Bos taurus PLEC (Plectin)

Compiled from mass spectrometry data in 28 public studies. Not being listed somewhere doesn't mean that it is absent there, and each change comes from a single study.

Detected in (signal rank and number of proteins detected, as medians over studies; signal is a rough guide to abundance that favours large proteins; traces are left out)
- MDBK cells: #1 of 3100 (1 study)
- MDBK cells (Bos taurus with Caprine alphaherpesvirus 1): #1 of 3100 (1 study)
- rumen epithelium: #2 of 3000 (1 study)
- arcuate nucleus: #13 of 4300 (1 study)
- cerebral cortex: #18 of 1200 (1 study)
- kidney: #51 of 5200 (1 study)
- endometrial epithelial cells: #38 of 1700 (1 study)
- anterior pituitary: #71 of 3800 (1 study)
- longissimus thoracis muscle: #49 of 600 (1 study)
- peripheral blood lymphocytes: #94 of 1900 (1 study)
- granulosa cells: #140 of 4100 (1 study)
- skeletal muscle: #90 of 580 (2 studies, 50 to 130)
- milk somatic cells: #150 of 1500 (1 study)
- myoblasts: #280 of 4800 (1 study)
- corpus luteum: #220 of 1700 (1 study)
- testis: #370 of 4400 (1 study)
- blastocyst: #310 of 2200 (2 studies, 170 to 450)
- cumulus cells: #680 of 2100 (1 study)
- 8-12 cell embryo: #600 of 1600 (1 study)
- 4-6 cell embryo: #680 of 1600 (1 study)
- submandibular gland: #960 of 3100 (1 study)
- embryo: #1100 of 1700 (1 study)

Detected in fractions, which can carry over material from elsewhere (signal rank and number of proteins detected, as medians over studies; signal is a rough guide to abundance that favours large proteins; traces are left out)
- lens cortex, insoluble fraction: #13 of 1200 (1 study)
- lens cortex, soluble fraction: #32 of 710 (1 study)
- oviduct, decellularized extracellular matrix: #190 of 2500 (1 study)
- rod outer segments, membranes: #220 of 2900 (1 study)
- endometrium, decellularized extracellular matrix: #210 of 1900 (1 study)
- uterine fluid, extracellular vesicles: #220 of 1600 (2 studies, 210 to 240)
- ovarian medulla, decellularized extracellular matrix: #390 of 2200 (1 study)
- ovarian cortex, decellularized extracellular matrix: #360 of 1900 (1 study)
- heart, mitochondria: #710 of 3500 (1 study)

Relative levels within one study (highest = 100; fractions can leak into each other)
- blastocyst 100, 8-12 cell embryo 27, 4-6 cell embryo 21
- oviduct decellularized extracellular matrix 100, endometrium decellularized extracellular matrix 74, ovarian cortex decellularized extracellular matrix 44, ovarian medulla decellularized extracellular matrix 39

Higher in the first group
- TNFα/IL-6/sIL-6R cytokines vs untreated, in culture medium of knee articular cartilage explants from 1-2-week-old calves: 2.2x (n=3)
- injury plus cytokines vs untreated, in culture medium of knee articular cartilage explants from 1-2-week-old calves: 2.6x (n=3)
- pregnancy month 1-2 vs estrous cycle day 8-12, in corpus luteum of German Fleckvieh dairy cows: 1.7x (n=8)

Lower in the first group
- dexamethasone vs none, both with cytokines, in culture medium of knee articular cartilage explants from 1-2-week-old calves: 1.7x (n=3)
- dexamethasone vs none, both with injury plus cytokines, in culture medium of knee articular cartilage explants from 1-2-week-old calves: 2.1x (n=3)

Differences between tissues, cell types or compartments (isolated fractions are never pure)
- outer cortex region 2 vs inner cortex, in soluble fraction of lens cortex fiber cells from bovine lenses: 1.6x higher (n=4)